Title: Small molecules in gastrocnemius muscle of aged (78-week-old) saline-injected male mice (1 to 223 of 447)

Gastrocnemius muscle was taken from 78-week-old male mice that had been injected with saline as controls for a pancreatic cancer cachexia model. Water-soluble metabolites and lipids were extracted with methanol and measured by reversed-phase liquid chromatography-mass spectrometry in positive ion mode, using a method tuned for polar, early-eluting compounds.

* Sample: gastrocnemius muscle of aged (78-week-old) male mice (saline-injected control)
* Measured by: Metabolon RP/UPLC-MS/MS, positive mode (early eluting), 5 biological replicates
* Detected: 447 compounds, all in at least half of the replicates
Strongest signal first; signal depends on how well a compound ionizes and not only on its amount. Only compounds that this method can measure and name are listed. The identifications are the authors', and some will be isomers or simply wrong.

* Creatine
* Lactic acid
* Anserine
* Carnosine
* Glutamine
* Alanine
* Palmitic acid
* Stearic acid
* PC 16:0/22:6
* Taurine
* Glutamic acid
* PC 16:0/18:1
* CAR 2:0
* PC 16:0/18:2
* Creatinine
* PC 16:0/20:4
* Succinic acid
* Carnitine
* Valine
* PC 18:0/22:6
* N,N,N-Trimethyl-alanylproline betaine
* IMP
* Leucine
* Isoleucine
* Lysine
* PC 16:0/16:1 (tentative)
* Oleic acid or Vaccenic acid
* Phenylalanine
* Threonine
* Nicotinamide
* Choline
* Methionine
* Arginine
* Linoleic acid
* Betaine
* PC 16:0/16:0
* 5-Aminovaleric acid betaine
* Citrulline
* SM 18:1;O2/18:0
* Urea
* Hydroxyproline
* Glycerol 3-phosphate
* PE 16:0/22:6 (tentative)
* Malic acid
* PE 18:0/22:6 (tentative)
* PC 18:0/18:2 (tentative)
* Glyceric acid
* DHA
* Glutathione
* PC 14:0/16:0
* PC 18:1/18:2 (tentative)
* Inosine
* Glycerophosphocholine
* PC 16:0/20:3 (tentative)
* PC 18:1/22:6 (tentative)
* CAR 18:1
* SM 34:1;O2
* PC 18:2/20:4 (tentative)
* CAR 16:0
* Stachydrine
* Citric acid
* Glucose
* Asparagine
* PE 18:1/22:6 (tentative)
* Threonic acid
* Aspartic acid
* PC 18:2/18:2
* CAR 18:2 (tentative)
* PC 18:0/18:1
* Fumaric acid
* Sucrose
* Deoxycarnitine
* beta-Alanine
* LPC 18:0
* PC 18:1_18:1
* N6,N6,N6-Trimethyllysine
* NAD+
* Tryptophan
* Ergothioneine
* N-Acetylaspartic acid
* Cer 18:1;O2/18:0 (tentative)
* Arachidonic acid
* AMP
* Pantothenic acid
* Adenosine
* Glutamic acid 5-methyl ester
* Ornithine
* Myristic acid
* Pyruvic acid
* CAR 4:0
* CAR 18:0
* SM 18:1;O2/24:1 or SM 18:2;O2/24:0 (tentative)
* Ascorbic acid
* Palmitoleic acid
* Trigonelline
* Citraconic acid or Glutaconic acid
* CAR 16:1 (tentative)
* FA 22:5
* Phosphocholine
* Histamine
* CAR 14:0
* CAR 4:0;OH
* 2-Oxoglutaric acid
* FA 17:0
* PE 18:0/20:4
* PC 14:0/20:4 (tentative)
* PC 18:2/18:3 (tentative)
* Tyrosine
* Methylphosphate
* FA 20:1
* FA 20:0
* Histidine
* Allantoin
* Sulfate (tentative)
* Pentadecanoic acid
* LPC 18:1
* Pyroglutamic acid
* Homostachydrine (tentative)
* PC 16:0/18:0
* PE 18:1/20:4 (tentative)
* N,N-Dimethylalanine
* LPC 18:2
* Urocanic acid
* CAR 14:1 (tentative)
* Dimethylglycine
* PC P-16:0/20:4 (tentative)
* myo-Inositol
* PS 18:0_18:1
* FA 20:3
* N,N-Dimethyl-Pro-Pro
* Phosphocreatine
* PE 18:0/18:2 (tentative)
* CAR 20:2 (tentative)
* CAR 20:1 (tentative)
* 2-Hydroxyisovaleric acid
* PG 16:0_18:1
* PE P-16:0/20:4 (tentative)
* Cytidine
* Methyl glucopyranoside
* CAR 3:0
* Phenol sulfate
* 3-Hydroxyisovalerylcarnitine
* SM 42:3;O2 (tentative)
* N1-Methyl-4-pyridone-3-carboxamide
* Hippuric acid
* MG 16:0
* LPE 18:0
* N-Acetylserine
* Erythronic acid (tentative)
* SM 18:1;O2/18:1 or SM 18:2;O2/18:0
* FA 18:3
* PE 16:0/18:2
* 3-Methyl-2-oxobutanoic acid
* PE P-16:0/18:1 (tentative)
* PE 16:0/20:4 (tentative)
* PC P-16:0/18:2 (tentative)
* N6-Methyllysine
* CAR 12:0
* Guanosine
* CAR 18:1;OH
* PI 18:0/20:4
* LPE 16:0
* 5'-Methylthioadenosine
* Trimethylamine N-oxide
* Catechol sulfate
* PE 18:1/18:2 (tentative)
* Stearoyl ethanolamide
* 1,5-Anhydroglucitol
* MG 18:1
* Cysteine
* Methionine sulfoxide
* SM 35:1;O2
* SM 38:1;O2 (tentative)
* Indoxyl sulfate
* GMP
* PE 16:0/18:1
* PC P-16:0/18:1 (tentative)
* FA 20:2
* FA 22:4
* Palmitoyl ethanolamide
* NADH
* PC 16:0/18:3 (tentative)
* Methylmalonic acid
* CAR 16:0;OH
* PE P-18:0/18:1
* PC 16:1/18:3 (tentative)
* Dihydroxyacetone phosphate
* CAR 20:4
* PS 18:0/20:4
* PC P-16:0/16:0 (tentative)
* 3-Ureidopropionic acid
* SM 18:2;O2/16:0 or SM 18:1;O2/16:1 (tentative)
* 3-Hydroxy-3-methylglutaric acid
* Benzoic acid
* CMP
* N-Methyl-GABA
* CAR 18:3 (tentative)
* 3-Hydroxybutyric acid
* CAR 10:0
* 4-Guanidinobutanoic acid
* Guanidoacetic acid
* SM 37:1;O2 (tentative)
* LPC 0:0/16:0 (tentative)
* 2-Hydroxyglutaric acid
* PI 18:1/20:4 (tentative)
* LPE 18:1
* Cer 18:1;O2/16:0
* CAR 6:0
* Phenylacetylglycine
* 2,4-Dihydroxybutyric acid
* Itaconic acid
* Oleoyl ethanolamide
* PE P-18:0/20:4 (tentative)
* 2-Hydroxybutyric acid or 2-Hydroxyisobutyric acid
* LPI 18:0
* N-Acetylthreonine
* DG 16:0_22:6 (tentative)
* ADP-ribose
* Hypoxanthine
* Nonadecanoic acid
* FA 17:1
* Glycerophosphoethanolamine
* CAR 20:3 (tentative)

Creatine and lactic acid lead the list, followed by the histidine dipeptides anserine and carnosine, which are typical buffers of glycolytic skeletal muscle. Signal in a single positive-ion method also depends on how well each compound ionizes, so the order is only a rough guide to relative amounts.